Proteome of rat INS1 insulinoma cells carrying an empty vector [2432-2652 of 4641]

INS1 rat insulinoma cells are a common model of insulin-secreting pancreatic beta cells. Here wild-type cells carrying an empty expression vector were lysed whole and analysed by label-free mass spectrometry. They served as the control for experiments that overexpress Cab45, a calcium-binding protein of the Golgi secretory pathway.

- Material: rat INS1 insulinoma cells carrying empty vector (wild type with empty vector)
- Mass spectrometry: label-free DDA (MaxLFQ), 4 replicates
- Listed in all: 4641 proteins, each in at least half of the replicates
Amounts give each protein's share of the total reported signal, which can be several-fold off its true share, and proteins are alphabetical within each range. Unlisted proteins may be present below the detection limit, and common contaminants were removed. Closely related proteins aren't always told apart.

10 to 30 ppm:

| gene | protein name |
| --- | --- |
| A0A0G2K6N8 |  |
| A0A0G2K8Q8 |  |
| Abat | 4-aminobutyrate aminotransferase, mitochondrial |
| Abhd11 | sn-1-specific diacylglycerol lipase ABHD11 |
| Acp2 | Lysosomal acid phosphatase |
| Acp6 | Acid phosphatase 6, lysophosphatidic |
| Ada | Adenosine deaminase |
| Ago2 | Protein argonaute-2 |
| Akap12 | A-kinase anchor protein 12 |
| Akr1e2 | 1,5-anhydro-D-fructose reductase |
| Akr7a2 | Aflatoxin B1 aldehyde reductase member 2 |
| Alg5 |  |
| Anapc5 | Anaphase-promoting complex subunit 5 |
| Ankrd52 | Ankyrin repeat domain 52 |
| Apod | Apolipoprotein D |
| Arfip2 | Arfaptin-2 |
| Arl6 | ADP-ribosylation factor-like protein 6 |
| Arl6ip5 | PRA1 family protein 3 |
| Armc8 | Armadillo repeat-containing protein 8 |
| Arpin | Arpin |
| Ash2l | ASH2 like histone lysine methyltransferase complex subunit |
| Atp6ap2 | Renin receptor |
| Bltp3a | Bridge-like lipid transfer protein family member 3A |
| Bysl | Bystin |
| Bzw1 | eIF5-mimic protein 2 |
| Castor2 | Cytosolic arginine sensor for mTORC1 subunit 2 |
| Ccdc93 | Coiled-coil domain-containing protein 93 |
| Cdc42bpg | Non-specific serine/threonine protein kinase |
| Cdk12 | Cyclin-dependent kinase 12 |
| Cdk18 | Cyclin-dependent kinase 18 |
| Cdk2 | Cyclin-dependent kinase 2 |
| Cdk4 | Cyclin-dependent kinase 4 |
| Cds2 | Phosphatidate cytidylyltransferase 2 |
| Cebpz | CCAAT/enhancer-binding protein zeta |
| Cenpv | Centromere protein V |
| Cert1 | Ceramide transfer protein |
| Cfap20 | Cilia and flagella associated protein 20 |
| Cfl2 | Cofilin 2 |
| Champ1 |  |
| Ciao1 | Probable cytosolic iron-sulfur protein assembly protein CIAO1 |
| Ciao2b | Cytosolic iron-sulfur assembly component 2B |
| Ciao3 | Cytosolic iron-sulfur assembly component 3 |
| Cip2a | Cellular inhibitor of PP2A |
| Ckap2 | Cytoskeleton associated protein 2 |
| Clip1 | CAP-GLY domain containing linker protein 1 |
| Clns1a | Methylosome subunit pICln |
| Cnpy4 | Canopy 4 homolog (Zebrafish) |
| Commd3 | COMM domain-containing protein 3 |
| Copg2 | Coatomer subunit gamma-2 |
| Cpsf1 | Cleavage and polyadenylation specificity factor subunit 1 |
| Cryz | Quinone oxidoreductase |
| Ctbp2 | C-terminal-binding protein 2 |
| Ctc1 | CST complex subunit CTC1 |
| Cyb5r1 | NADH-cytochrome b5 reductase 1 |
| D3ZZM8 |  |
| Dcp1a | 5'-(N(7)-methylguanosine 5'-triphospho)-[mRNA] hydrolase |
| Dera | deoxyribose-phosphate aldolase |
| Dhrs1 | Dehydrogenase/reductase SDR family member 1 |
| Dpf2 | Double PHD fingers 2 |
| Dr1 | Protein Dr1 |
| Drap1 | Dr1-associated corepressor |
| Efcab14 | EF-hand calcium binding domain 14 |
| Elapor2 | Endosome-lysosome associated apoptosis and autophagy regulator family member 2 |
| Elp2 | Elongator complex protein 2 |
| Epcam | Epithelial cell adhesion molecule |
| Epn1 | Epsin-1 |
| Exoc2 | Exocyst complex component 2 |
| Exoc4 | Exocyst complex component 4 |
| F7ESD4 |  |
| Fam135a | Family with sequence similarity 135, member A |
| Fblim1 | Filamin binding LIM protein 1 |
| Fcho2 | F-BAR domain only protein 2 |
| Fn3krp | protein-ribulosamine 3-kinase |
| Gabpa | GA binding protein transcription factor subunit alpha |
| Gak | Cyclin-G-associated kinase |
| Gatad2a | GATA zinc finger domain containing 2A |
| Gcdh | Glutaryl-CoA dehydrogenase, mitochondrial |
| Gid8 |  |
| Glb1 | Beta-galactosidase |
| Gng10 | Guanine nucleotide-binding protein subunit gamma |
| Grk2 | Beta-adrenergic receptor kinase 1 |
| Gsk3a | Glycogen synthase kinase-3 alpha |
| Gstm5 | Glutathione S-transferase Mu 5 |
| Gtf2f2 | General transcription factor IIF subunit 2 |
| H1f10 | H1.10 linker histone |
| H2afy2 | Core histone macro-H2A |
| Hars2 | histidine--tRNA ligase |
| Herc4 | Probable E3 ubiquitin-protein ligase HERC4 |
| Hibadh | 3-hydroxyisobutyrate dehydrogenase, mitochondrial |
| Hmgn1 | High-mobility group nucleosome binding domain 1 |
| Hook1 | Hook microtubule-tethering protein 1 |
| Htra2 | Serine protease HTRA2, mitochondrial |
| Impact | Protein IMPACT |
| Inppl1 | Phosphatidylinositol 3,4,5-trisphosphate 5-phosphatase 2 |
| Iqgap2 | IQ motif containing GTPase activating protein 2 |
| Lancl2 | LanC-like protein 2 |
| Lcmt1 | Leucine carboxyl methyltransferase 1 |
| Lgals9 | Galectin-9 |
| Lmf2 | Lipase maturation factor 2 |
| LOC100912042 |  |
| Lratd2 | LRAT domain containing 2 |
| Lsm14b | LSM family member 14B |
| Mal2 | MAL2A |
| Map1lc3b | Microtubule-associated protein 1 light chain 3 beta |
| Map2k3 | mitogen-activated protein kinase kinase |
| Mcfd2 | Multiple coagulation factor deficiency protein 2 homolog |
| Mettl27 | Methyltransferase like 27 |
| Mms19 | MMS19 nucleotide excision repair protein |
| Mon2 | Protein MON2 homolog |
| Mrpl10 | Large ribosomal subunit protein uL10m |
| Mrpl11 | Large ribosomal subunit protein uL11m |
| Mrpl19 | Large ribosomal subunit protein bL19m |
| Mrpl24 | Large ribosomal subunit protein uL24m |
| Mrpl40 | Large ribosomal subunit protein mL40 |
| Mrpl49 | Large ribosomal subunit protein mL49 |
| Mrpl58 | Mitochondrial ribosomal protein L58 |
| Mrps2 | Mitochondrial ribosomal protein S2 |
| Mrps25 | Small ribosomal subunit protein mS25 |
| Mrps26 | Small ribosomal subunit protein mS26 |
| Mrps35 | Mitochondrial ribosomal protein S35 |
| Mrto4 |  |
| Mtx1 | Metaxin-1 |
| Naa20 | N-alpha-acetyltransferase 20 |
| Ndc1 | Nucleoporin NDC1 |
| Ndufa6 | NADH dehydrogenase [ubiquinone] 1 alpha subcomplex subunit 6 |
| Ndufa7 | NADH dehydrogenase [ubiquinone] 1 alpha subcomplex subunit 7 |
| Nfasc | Neurofascin |
| Nhlrc3 | NHL repeat containing 3 |
| Niban2 | Protein Niban 2 |
| Noc2l | NOC2-like nucleolar associated transcriptional repressor |
| Noc4l | Nucleolar complex protein 4 homolog |
| Nucks1 | Nuclear ubiquitous casein and cyclin-dependent kinase substrate 1 |
| Pacs1 | Phosphofurin acidic cluster sorting protein 1 |
| Paf1 | RNA polymerase II-associated factor 1 homolog |
| Pak1 | Serine/threonine-protein kinase PAK 1 |
| Papola | Poly(A) polymerase |
| Paxbp1 | PAX3 and PAX7 binding protein 1 |
| Pbk | PDZ binding kinase |
| Pdcd2 | Programmed cell death protein 2 |
| Pdlim5 | PDZ and LIM domain protein 5 |
| Pgm3 | Phosphoacetylglucosamine mutase |
| Phldb2 | Pleckstrin homology-like domain, family B, member 2 |
| Plekha5 | Pleckstrin homology domain containing A5 |
| Polr2g | DNA-directed RNA polymerase II subunit RPB7 |
| Pop1 | POP1 homolog, ribonuclease P/MRP subunit |
| Pop5 | Ribonuclease P/MRP protein subunit POP5 |
| Ppfia1 | PTPRF interacting protein alpha 1 |
| Ppp1r21 | Protein phosphatase 1 regulatory subunit 21 |
| Pqbp1 | Polyglutamine-binding protein 1 |
| Preb | Guanine nucleotide-exchange factor SEC12 |
| Prkca | Protein kinase C alpha type |
| Psme3ip1 | NEFA-interacting nuclear protein NIP30 |
| Psme4 | Proteasome activator complex subunit 4 |
| Ptpn23 | Tyrosine-protein phosphatase non-receptor type 23 |
| Rab9a | Ras-related protein Rab-9A |
| Rassf6 | Ras association domain-containing protein 6 |
| Rbm15 | RNA-binding protein 15 |
| Rbm22 | Pre-mRNA-splicing factor RBM22 |
| Rbm27 | RNA binding motif protein 27 |
| Recql | ATP-dependent DNA helicase Q1 |
| Rexo4 | RNA exonuclease 4 |
| Rnf40 | E3 ubiquitin-protein ligase BRE1B |
| Rras2 | RAS related 2 |
| Rsf1 | Remodeling and spacing factor 1 |
| Rsu1 | Ras suppressor protein 1 |
| Seh1l |  |
| Serpinb6 |  |
| Sez6l2 | Seizure 6-like protein 2 |
| Shoc2 | Leucine-rich repeat protein SHOC-2 |
| Sin3a | Paired amphipathic helix protein Sin3a |
| Slc25a13 | Electrogenic aspartate/glutamate antiporter SLC25A13, mitochondrial |
| Slc27a4 | Arachidonate--CoA ligase |
| Smad2 | Mothers against decapentaplegic homolog 2 |
| Smap1 | Small ArfGAP 1 |
| Smchd1 | Structural maintenance of chromosomes flexible hinge domain containing 1 |
| Smndc1 | Survival of motor neuron-related-splicing factor 30 |
| Sorbs2 | Sorbin and SH3 domain-containing protein 2 |
| Spast | Spastin |
| Spc25 | Kinetochore protein Spc25 |
| Spryd4 | SPRY domain-containing protein 4 |
| Sqle | Squalene monooxygenase |
| Srp14 | Signal recognition particle 14 kDa protein |
| Srr | Serine racemase |
| Stat5b | Signal transducer and activator of transcription 5B |
| Stk38 | non-specific serine/threonine protein kinase |
| Stk39 | STE20/SPS1-related proline-alanine-rich protein kinase |
| Strn | Striatin |
| Stt3b | Dolichyl-diphosphooligosaccharide--protein glycosyltransferase subunit STT3B |
| Surf6 | Surfeit 6 |
| Tbc1d23 | TBC1 domain family member 23 |
| Tdrkh | Tudor and KH domain containing |
| Tfip11 | Tuftelin-interacting protein 11 |
| Thoc3 |  |
| Thoc5 | THO complex subunit 5 homolog |
| Tmem120a | Transmembrane protein 120A |
| Tmem33 | Transmembrane protein 33 |
| Tpp1 | Tripeptidyl-peptidase 1 |
| Trip10 | Cdc42-interacting protein 4 |
| Tspan6 | Tetraspanin |
| Ttc1 | Tetratricopeptide repeat protein 1 |
| Ttyh2 | Protein tweety homolog |
| Txndc15 | Thioredoxin domain-containing protein 15 |
| Txnrd2 | Thioredoxin reductase 2, mitochondrial |
| Uba5 | Ubiquitin-like modifier-activating enzyme 5 |
| Ube2e1 | Ubiquitin-conjugating enzyme E2E 1 |
| Ube2l6 | Ubiquitin/ISG15-conjugating enzyme E2 L6 |
| Ube3a | Ubiquitin-protein ligase E3A |
| Ubxn7 | UBX domain-containing protein 7 |
| Uprt |  |
| Uqcc1 | Ubiquinol-cytochrome c reductase complex assembly factor 1 |
| Usp39 | Ubiquitin carboxyl-terminal hydrolase 39 |
| Utp15 | U3 small nucleolar RNA-associated protein 15 homolog |
| Vamp2 | Vesicle-associated membrane protein 2 |
| Vps25 | Vacuolar protein-sorting-associated protein 25 |
| Wapl | Wings apart-like protein homolog |
| Washc4 | WASH complex subunit 4 |
| Wnk1 | Serine/threonine-protein kinase WNK1 |
| Wnk3 | Serine/threonine-protein kinase WNK3 |
| Zc3h18 | Zinc finger CCCH domain-containing protein 18 |
| Zkscan1 | Zinc finger protein with KRAB and SCAN domains 1 |
| Znf148 | Zinc finger protein 148 |